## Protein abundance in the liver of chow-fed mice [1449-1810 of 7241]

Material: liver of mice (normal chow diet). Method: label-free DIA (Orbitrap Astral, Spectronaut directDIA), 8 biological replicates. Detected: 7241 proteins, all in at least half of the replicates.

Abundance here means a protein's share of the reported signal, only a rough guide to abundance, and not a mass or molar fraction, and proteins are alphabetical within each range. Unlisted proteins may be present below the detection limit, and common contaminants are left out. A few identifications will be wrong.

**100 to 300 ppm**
gene	name
Abcb7	Iron-sulfur clusters transporter ABCB7, mitochondrial
Acyp1	Acylphosphatase-1
Adh4	All-trans-retinol dehydrogenase [NAD(+)] ADH4
Adsl	Adenylosuccinate lyase
Adss2	Adenylosuccinate synthetase isozyme 2
Agpat3	1-acyl-sn-glycerol-3-phosphate acyltransferase gamma
Ambp	Protein AMBP
Anxa11	Annexin A11
Ap1m1	AP-1 complex subunit mu-1
Api5	Apoptosis inhibitor 5
Apmap	Adipocyte plasma membrane-associated protein
Arl3	ADP-ribosylation factor-like protein 3
Arpc3	Actin-related protein 2/3 complex subunit 3
Arsb	Arylsulfatase B
Atg7	Ubiquitin-like modifier-activating enzyme ATG7
Atl2	Atlastin-2
Atp6v1f	V-type proton ATPase subunit F
Bag3	BAG family molecular chaperone regulator 3
Bax	Apoptosis regulator BAX
Btd	Biotinidase
Bzw2	eIF5-mimic protein 1
C5	Complement C5
Calu	Calumenin
Cap1	Adenylyl cyclase-associated protein 1
Capns2	Calpain small subunit 2
Cdk5rap3	CDK5 regulatory subunit-associated protein 3
Cenpv	Centromere protein V
Cfh	Complement factor H
Col4a2	Collagen alpha-2(IV) chain
Coq6	Ubiquinone biosynthesis monooxygenase COQ6, mitochondrial
Ctsa	Lysosomal protective protein
Ctsc	Dipeptidyl peptidase 1
Cxadr	Coxsackievirus and adenovirus receptor homolog
Cyfip1	Cytoplasmic FMR1-interacting protein 1
Ddx17	Probable ATP-dependent RNA helicase DDX17
Ddx41	Probable ATP-dependent RNA helicase DDX41
Dhx15	ATP-dependent RNA helicase DHX15
Drg1	Developmentally-regulated GTP-binding protein 1
Ecpas	Proteasome adapter and scaffold protein ECM29
Efr3a	Protein EFR3 homolog A
Eif3h	Eukaryotic translation initiation factor 3 subunit H
Eif3j2	Eukaryotic translation initiation factor 3 subunit J-B
Eif4b	Eukaryotic translation initiation factor 4B
Elovl5	Very long chain fatty acid elongase 5
Emc7	Endoplasmic reticulum membrane protein complex subunit 7
Eppk1	Epiplakin
Eps8l2	Epidermal growth factor receptor kinase substrate 8-like protein 2
Ergic1	Endoplasmic reticulum-Golgi intermediate compartment protein 1
Erlin2	Erlin-2
Esrra	Steroid hormone receptor ERR1
Etfrf1	Electron transfer flavoprotein regulatory factor 1
Fech	Ferrochelatase, mitochondrial
Fetub	Fetuin-B
Fkbp8	Peptidyl-prolyl cis-trans isomerase FKBP8
Fxn	Frataxin, mitochondrial
G3bp1	Ras GTPase-activating protein-binding protein 1
Gars1	Glycine--tRNA ligase
Gdi1	Rab GDP dissociation inhibitor alpha
Glb1	Beta-galactosidase
Gmfb	Glia maturation factor beta
Gna11	Guanine nucleotide-binding protein subunit alpha-11
Gusb	Beta-glucuronidase
H1-2	Histone H1.2
Hebp1	Heme-binding protein 1
Hnmt	Histamine N-methyltransferase
Hsd3b7	3 beta-hydroxysteroid dehydrogenase type 7
Hsph1	Heat shock protein 105 kDa
Htra2	Serine protease HTRA2, mitochondrial
Idnk	Probable gluconokinase
Ilf2	Interleukin enhancer-binding factor 2
Kif1c	Kinesin-like protein KIF1C
Lgmn	Legumain
Lmnb1	Lamin-B1
Lyplal1	Lysophospholipase-like protein 1
Man1a1	Mannosyl-oligosaccharide 1,2-alpha-mannosidase IA
Matr3	Matrin-3
Mcee	Methylmalonyl-CoA epimerase, mitochondrial
Mia3	Transport and Golgi organization protein 1 homolog
Mix23	Protein MIX23
Mocs1	Molybdenum cofactor biosynthesis protein 1
Mri1	Methylthioribose-1-phosphate isomerase
Mrpl34	Large ribosomal subunit protein bL34m
Mrpl39	Large ribosomal subunit protein mL39
Msn	Moesin
Mtpn	Myotrophin
Mvk	Mevalonate kinase
Mydgf	Myeloid-derived growth factor
Ncln	BOS complex subunit NCLN
Ndufa7	NADH dehydrogenase [ubiquinone] 1 alpha subcomplex subunit 7
Nedd4	E3 ubiquitin-protein ligase NEDD4
Nmt1	Glycylpeptide N-tetradecanoyltransferase 1
Nono	Non-POU domain-containing octamer-binding protein
Nudt21	Cleavage and polyadenylation specificity factor subunit 5
Opa1	Dynamin-like GTPase OPA1, mitochondrial
Ostc	Oligosaccharyltransferase complex subunit OSTC
Pabpn1	Polyadenylate-binding protein 2
Pals2	Protein PALS2
Pdcd5	Programmed cell death protein 5
Pef1	Peflin
Pex11a	Peroxisomal membrane protein 11A
Pitpnb	Phosphatidylinositol transfer protein beta isoform
Ppm1a	Protein phosphatase 1A
Prkaa2	5'-AMP-activated protein kinase catalytic subunit alpha-2
Prpf8	Pre-mRNA-processing-splicing factor 8
Psmb5	Proteasome subunit beta type-5
Psme4	Proteasome activator complex subunit 4
Q9CYS6	Uncharacterized protein C2orf72 homolog
Rabggta	Geranylgeranyl transferase type-2 subunit alpha
Rbm39	RNA-binding protein 39
Rpl32	Large ribosomal subunit protein eL32
Sbds	Ribosome maturation protein SBDS
Sec16b	Protein transport protein Sec16B
Sec23b	Protein transport protein Sec23B
Sec61a1	Protein transport protein Sec61 subunit alpha isoform 1
Sec61a2	Protein transport protein Sec61 subunit alpha isoform 2
Sepsecs	O-phosphoseryl-tRNA(Sec) selenium transferase
Serpind1	Heparin cofactor 2
Sf3b3	Splicing factor 3B subunit 3
Skp1	S-phase kinase-associated protein 1
Slc25a21	Mitochondrial 2-oxodicarboxylate carrier
Slc2a9	Solute carrier family 2, facilitated glucose transporter member 9
Slc6a12	Sodium- and chloride-dependent betaine transporter
Snrpe	Small nuclear ribonucleoprotein E
Snu13	NHP2-like protein 1
Sp110	Sp110 nuclear body protein
Spta1	Spectrin alpha chain, erythrocytic 1
Srp68	Signal recognition particle subunit SRP68
Srprb	Signal recognition particle receptor subunit beta
Srrt	Serrate RNA effector molecule homolog
Ssr4	Translocon-associated protein subunit delta
Tmbim6	Bax inhibitor 1
Tmed4	Transmembrane emp24 domain-containing protein 4
Tmem19	Transmembrane protein 19
Tmem30a	Cell cycle control protein 50A
Tmx2	Thioredoxin-related transmembrane protein 2
Tomm40	Mitochondrial import receptor subunit TOM40 homolog
Top2b	DNA topoisomerase 2-beta
Tor1aip1	Torsin-1A-interacting protein 1
Tpm4	Tropomyosin alpha-4 chain
Trim28	Transcription intermediary factor 1-beta
Tsn	Translin
Tuba3a	Tubulin alpha-3 chain
Txnrd2	Thioredoxin reductase 2, mitochondrial
Ubqln1	Ubiquilin-1
Upf1	Regulator of nonsense transcripts 1
Vat1	Synaptic vesicle membrane protein VAT-1 homolog
Vps36	Vacuolar protein-sorting-associated protein 36
Xpnpep1	Xaa-Pro aminopeptidase 1
Ywhaq	14-3-3 protein theta
Zmpste24	CAAX prenyl protease 1 homolog

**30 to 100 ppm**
gene name	description
Abca9	ATP-binding cassette sub-family A member 9
Acnat1	Acyl-coenzyme A amino acid N-acyltransferase 1
Acsf3	Malonate--CoA ligase ACSF3, mitochondrial
Actr1a	Alpha-centractin
Adss1	Adenylosuccinate synthetase isozyme 1
Agt	Angiotensinogen
Akr1b7	Aldo-keto reductase family 1 member B7
Aldh3a1	Aldehyde dehydrogenase, dimeric NADP-preferring
Alyref	THO complex subunit 4
Ampd2	AMP deaminase 2
Anp32a	Acidic leucine-rich nuclear phosphoprotein 32 family member A
Anp32b	Acidic leucine-rich nuclear phosphoprotein 32 family member B
Anxa3	Annexin A3
Apex1	DNA repair nuclease/redox regulator APEX1
Arl6ip5	PRA1 family protein 3
Atp6v1h	V-type proton ATPase subunit H
B2m	Beta-2-microglobulin
Banf1	Barrier-to-autointegration factor
Bcl2l13	Bcl-2-like protein 13
C8g	Complement component C8 gamma chain
Ca14	Carbonic anhydrase 14
Cab39l	Calcium-binding protein 39-like
Cad	Multifunctional protein CAD
Casp6	Caspase-6
Cd36	Platelet glycoprotein 4
Cd38	ADP-ribosyl cyclase/cyclic ADP-ribose hydrolase 1
Chchd3	MICOS complex subunit Mic19
Chil3	Chitinase-like protein 3
Clic4	Chloride intracellular channel protein 4
Cltb	Clathrin light chain B
Cmah	Cytidine monophosphate-N-acetylneuraminic acid hydroxylase
Cnot1	CCR4-NOT transcription complex subunit 1
Coa3	Cytochrome c oxidase assembly factor 3 homolog, mitochondrial
Coa7	Cytochrome c oxidase assembly factor 7
Col18a1	Collagen alpha-1(XVIII) chain
Cops6	COP9 signalosome complex subunit 6
Coro1b	Coronin-1B
Cotl1	Coactosin-like protein
Cpped1	Serine/threonine-protein phosphatase CPPED1
Crk	Adapter molecule crk
Crkl	Crk-like protein
Cryzl2	Quinone oxidoreductase-like protein 2
Csde1	Cold shock domain-containing protein E1
Ctss	Cathepsin S
Cul2	Cullin-2
Cuta	Protein CutA
Cyp2d11	Cytochrome P450 2D11
Dcaf8	DDB1- and CUL4-associated factor 8
Dcn	Decorin
Dnajc1	DnaJ homolog subfamily C member 1
Dsg2	Desmoglein-2
Dtx3l	E3 ubiquitin-protein ligase DTX3L
Dync1li1	Cytoplasmic dynein 1 light intermediate chain 1
Eif3d	Eukaryotic translation initiation factor 3 subunit D
Eif3j1	Eukaryotic translation initiation factor 3 subunit J-A
Eif4e	Eukaryotic translation initiation factor 4E
Eif4g3	Eukaryotic translation initiation factor 4 gamma 3
Elob	Elongin-B
Eloc	Elongin-C
Eps15	Epidermal growth factor receptor substrate 15
Eps15l1	Epidermal growth factor receptor substrate 15-like 1
Etnppl	Ethanolamine-phosphate phospho-lyase
F2	Prothrombin
Fads1	Acyl-CoA (8-3)-desaturase
Fads6	Fatty acid desaturase 6
FAM120A	Constitutive coactivator of PPAR-gamma-like protein 1
Fbxo6	F-box only protein 6
Fermt2	Fermitin family homolog 2
Fhl1	Four and a half LIM domains protein 1
Flna	Filamin-A
Fuom	Fucose mutarotase
Gaa	Lysosomal alpha-glucosidase
Gale	UDP-glucose 4-epimerase
Gar1	H/ACA ribonucleoprotein complex subunit 1
Gatd1	Glutamine amidotransferase-like class 1 domain-containing protein 1
Gch1	GTP cyclohydrolase 1
Gfer	FAD-linked sulfhydryl oxidase ALR
Ggact	Gamma-glutamylaminecyclotransferase
Ggcx	Vitamin K-dependent gamma-carboxylase
Gmppa	Mannose-1-phosphate guanylyltransferase regulatory subunit alpha
Gnas	Guanine nucleotide-binding protein G(s) subunit alpha isoforms XLas
Gng12	Guanine nucleotide-binding protein G(I)/G(S)/G(O) subunit gamma-12
Gorasp2	Golgi reassembly-stacking protein 2
Gpld1	Phosphatidylinositol-glycan-specific phospholipase D
Gpx4	Phospholipid hydroperoxide glutathione peroxidase GPX4
Gsdmd	Gasdermin-D
Gspt1	Eukaryotic peptide chain release factor GTP-binding subunit ERF3A
H2-T23	H-2 class I histocompatibility antigen, D-37 alpha chain
Hsd17b7	3-keto-steroid reductase/17-beta-hydroxysteroid dehydrogenase 7
Hsd3b1	3 beta-hydroxysteroid dehydrogenase/Delta 5-->4-isomerase type 1
Hspa14	Heat shock 70 kDa protein 14
Hspa4l	Heat shock 70 kDa protein 4L
Htatip2	Protein HTATIP2
Ifi35	Interferon-induced 35 kDa protein homolog
Igbp1	Immunoglobulin-binding protein 1
Igtp	Immunity-related GTPase family M protein 3
Isca2	Iron-sulfur cluster assembly 2 homolog, mitochondrial
Itga1	Integrin alpha-1
Itih1	Inter-alpha-trypsin inhibitor heavy chain H1
L3hypdh	Trans-L-3-hydroxyproline dehydratase
Lmnb2	Lamin-B2
Lrpap1	Alpha-2-macroglobulin receptor-associated protein
Lrrc47	Leucine-rich repeat-containing protein 47
Mavs	Mitochondrial antiviral-signaling protein
Mgll	Monoglyceride lipase
Micos13	MICOS complex subunit MIC13
Mpc1	Mitochondrial pyruvate carrier 1
Mpp1	55 kDa erythrocyte membrane protein
Mrc1	Macrophage mannose receptor 1
Mrpl13	Large ribosomal subunit protein uL13m
Mrpl17	Large ribosomal subunit protein bL17m
Mrpl37	Large ribosomal subunit protein mL37
Mrpl46	Large ribosomal subunit protein mL46
Msmo1	Methylsterol monooxygenase 1
Mtor	Serine/threonine-protein kinase mTOR
Mug2	Murinoglobulin-2
Myo18a	Unconventional myosin-XVIIIa
Myo1a	Unconventional myosin-Ia
Myo1c	Unconventional myosin-Ic
Naa50	N-alpha-acetyltransferase 50
Nagk	N-acetyl-D-glucosamine kinase
Nat8	N-acetyltransferase 8
Nat8f7	N-acetyltransferase family 8 member 7
Nedd8	Ubiquitin-like protein NEDD8
Nme3	Nucleoside diphosphate kinase 3
Nmi	N-myc-interactor
Nras	GTPase NRas
Nsf	Vesicle-fusing ATPase
Nudc	Nuclear migration protein nudC
Nudt8	Mitochondrial coenzyme A diphosphatase NUDT8
Ociad2	OCIA domain-containing protein 2
Osbpl1a	Oxysterol-binding protein-related protein 1
Pacsin2	Protein kinase C and casein kinase substrate in neurons protein 2
Palld	Palladin
Parva	Alpha-parvin
Pdk2	[Pyruvate dehydrogenase (acetyl-transferring)] kinase isozyme 2, mitochondrial
Pdlim1	PDZ and LIM domain protein 1
Pex11g	Peroxisomal membrane protein 11C
Pfdn6	Prefoldin subunit 6
Pgp	Glycerol-3-phosphate phosphatase
Pgpep1	Pyroglutamyl-peptidase 1
Pir	Pirin
Pla2g12b	Group XIIB secretory phospholipase A2-like protein
Plpp3	Phospholipid phosphatase 3
Pnpla8	Calcium-independent phospholipase A2-gamma
Pola1	DNA polymerase alpha catalytic subunit
Pold3	DNA polymerase delta subunit 3
Ppif	Peptidyl-prolyl cis-trans isomerase F, mitochondrial
Ppp1cc	Serine/threonine-protein phosphatase PP1-gamma catalytic subunit
Ppp1r7	Protein phosphatase 1 regulatory subunit 7
Prelp	Prolargin
Prkaca	cAMP-dependent protein kinase catalytic subunit alpha
Prkar1a	cAMP-dependent protein kinase type I-alpha regulatory subunit
Prkar2a	cAMP-dependent protein kinase type II-alpha regulatory subunit
Prrc1	Protein PRRC1
Psme3	Proteasome activator complex subunit 3
Psmg1	Proteasome assembly chaperone 1
Ptges2	Prostaglandin E synthase 2
Ptpn6	Tyrosine-protein phosphatase non-receptor type 6
Pycr3	Pyrroline-5-carboxylate reductase 3
Q8WUR0	Protein C19orf12 homolog
Rab2b	Ras-related protein Rab-2B
Rangap1	Ran GTPase-activating protein 1
Rbm47	RNA-binding protein 47
Rcc1	Regulator of chromosome condensation
Rnaset2a/Rnaset2b	Ribonuclease T2-A
Rpl28	Large ribosomal subunit protein eL28
Rpl37a	Large ribosomal subunit protein eL43
Rps23	Small ribosomal subunit protein uS12
Ruvbl2	RuvB-like 2
S100a1	Protein S100-A1
Serpina1a/Serpina1c	Alpha-1-antitrypsin 1-1
Sirt5	NAD-dependent protein deacylase sirtuin-5, mitochondrial
Slc25a4	ADP/ATP translocase 1
Slc25a42	Mitochondrial coenzyme A transporter SLC25A42
Slc25a45	Solute carrier family 25 member 45
Slc26a1	Sulfate anion transporter 1
Slc33a1	Acetyl-coenzyme A transporter 1
Snrnp70	U1 small nuclear ribonucleoprotein 70 kDa
Snx12	Sorting nexin-12
Snx6	Sorting nexin-6
Snx9	Sorting nexin-9
Sorbs1	Sorbin and SH3 domain-containing protein 1
Spcs2	Signal peptidase complex subunit 2
Sphk2	Sphingosine kinase 2
Srpra	Signal recognition particle receptor subunit alpha
Stat1	Signal transducer and activator of transcription 1
Stim1	Stromal interaction molecule 1
Taco1	Translational activator of cytochrome c oxidase 1
Tango2	Transport and Golgi organization 2 homolog
Tardbp	TAR DNA-binding protein 43
Tars3	Threonine--tRNA ligase 2, cytoplasmic
Tbc1d15	TBC1 domain family member 15
Tfr2	Transferrin receptor protein 2
Thtpa	Thiamine-triphosphatase
Timm8a1	Mitochondrial import inner membrane translocase subunit Tim8 A
Tjp1	Tight junction protein 1
Tmod3	Tropomodulin-3
Tmpo	Lamina-associated polypeptide 2, isoforms alpha/zeta
Tpm1	Tropomyosin alpha-1 chain
Trappc3	Trafficking protein particle complex subunit 3
U2af1	Splicing factor U2AF 35 kDa subunit
Ube2i	SUMO-conjugating enzyme UBC9
Ube2v2	Ubiquitin-conjugating enzyme E2 variant 2
Ufc1	Ubiquitin-fold modifier-conjugating enzyme 1
Ufsp2	Ufm1-specific protease 2
Usp9x	Ubiquitin carboxyl-terminal hydrolase 9X
Vps25	Vacuolar protein-sorting-associated protein 25
Wars1	Tryptophan--tRNA ligase, cytoplasmic
Xpo1	Exportin-1
Ykt6	Synaptobrevin homolog YKT6
Ywhah	14-3-3 protein eta